# RRM domain-containing protein (RBM14) in Felis catus

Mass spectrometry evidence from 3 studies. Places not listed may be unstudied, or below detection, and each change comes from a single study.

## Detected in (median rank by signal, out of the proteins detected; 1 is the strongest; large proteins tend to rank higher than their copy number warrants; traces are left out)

• connective tissue | rank 870 of 1800 (1 study)
• renal medulla | rank 1000 of 2400 (1 study)
• renal cortex | rank 1200 of 2600 (1 study)
• brain | rank 850 of 1300 (1 study)